# Sphingosine 1-phosphate receptor 3 (S1PR3), Homo sapiens

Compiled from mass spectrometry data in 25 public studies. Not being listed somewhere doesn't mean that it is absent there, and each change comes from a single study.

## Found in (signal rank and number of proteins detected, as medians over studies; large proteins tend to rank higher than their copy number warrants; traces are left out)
pericytes: rank 2800 of 6500 (1 study)
pericytes (Homo sapiens with Severe acute respiratory syndrome coronavirus 2): rank 3300 of 6500 (1 study)
temporal artery: rank 2700 of 4200 (1 study)
soleus muscle: rank 3200 of 5800 (1 study)
pericytes (Homo sapiens with Human immunodeficiency virus 1 with Severe acute respiratory syndrome coronavirus 2): rank 3400 of 6500 (1 study)
anterior lens capsule: rank 3200 of 5500 (1 study)
occipital artery: rank 2900 of 4200 (1 study)
Huh7 cells: rank 4100 of 7400 (1 study)
dermal fibroblasts: rank 4200 of 7500 (2 studies, 3700 to 4800)
cholangiocytes: rank 4400 of 7500 (1 study)
iPSC-derived astrocytes: rank 4400 of 6900 (2 studies, 4200 to 4600)
fibroblasts: rank 4800 of 7600 (1 study)
HCT116 cells: rank 5200 of 8300 (1 study)
SK-MEL-28 cells: rank 6200 of 11000 (1 study)
lentoid bodies: rank 5700 of 8700 (1 study)

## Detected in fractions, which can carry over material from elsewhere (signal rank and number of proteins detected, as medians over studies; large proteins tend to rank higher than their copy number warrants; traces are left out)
iPSC-derived astrocytes, extracellular vesicles: rank 580 of 2700 (1 study)

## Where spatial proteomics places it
plasma membrane: U2OS cells

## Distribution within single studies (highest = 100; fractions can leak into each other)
MDA-MB-157 cells 100, SUM149PT cells 67, MCF7 cells 65, HCC1419 cells 60, down to CAL-51 cells 29

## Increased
day 4 of differentiation vs day 0 iPSCs, in human Ff-I01 iPSCs differentiated into hepatocyte-like cells in 2D culture: 15-fold (n=2)
day 7 of differentiation vs day 0 iPSCs, in human Ff-I01 iPSCs differentiated into hepatocyte-like cells in 2D culture: 4.9-fold (n=3)
day 9 of differentiation vs day 0 iPSCs, in human Ff-I01 iPSCs differentiated into hepatocyte-like cells in 2D culture: 3-fold (n=3)
day 11 of differentiation vs day 0 iPSCs, in human Ff-I01 iPSCs differentiated into hepatocyte-like cells in 2D culture: 2.2-fold (n=3); this study has 3 more such comparisons
TGF-β1 vs untreated, in human LX-2 hepatic stellate cell line lysates: 1.5-fold (n=6)

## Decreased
vaccinia virus infection (18 h) vs mock, in human HFFF-TERT fibroblasts, cell-surface glycoprotein enrichment: 1.9-fold (n=2)
DMAG-17 (3 days) vs untreated, in proliferative early-passage human IMR90 lung fibroblasts: 2-fold (n=3)
hydrogen peroxide (2 h, lysed 24 h later) vs untreated, in proliferative early-passage human IMR90 lung fibroblasts: 3-fold (n=3)
iPSC 201B7 vs parental dermal fibroblasts, in human induced pluripotent stem cells 201B7 vs human dermal fibroblasts HDF1388 in culture: quantified only in Fibroblasts (n=3)

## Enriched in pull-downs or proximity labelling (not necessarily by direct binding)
CD9-TurboID vs cytosolic TurboID, 60 min biotin, in streptavidin pull-downs of biotinylated proteins from CD9-knockout human A549 lung epithelial cells: quantified only in CD9 uninfected 60 min (n=3)
CD9-TurboID vs cytosolic TurboID, 240 min biotin, in streptavidin pull-downs of biotinylated proteins from CD9-knockout human A549 lung epithelial cells: quantified only in CD9 uninfected 240 min (n=3)

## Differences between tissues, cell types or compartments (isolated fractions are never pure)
density fraction 4 (endo-lysosomal-enriched EVs) vs fraction 1 (plasma membrane-enriched EVs), in extracellular vesicles isolated by density gradient from postmortem brain tissue of individuals with Alzheimer's disease: 1.7-fold higher (n=8)
isolated cerebral vessels vs bulk cortical tissue, in cortical brain tissue of healthy adult humans: quantified only in Isolated vessels (n=4)

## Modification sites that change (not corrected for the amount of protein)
S326 phosphorylation (Q99500): DYRK1B-SFB overexpression (doxycycline, 36 h) vs DYRK1B control line, in human RPE1 epithelial cells: 2.8-fold higher (n=2)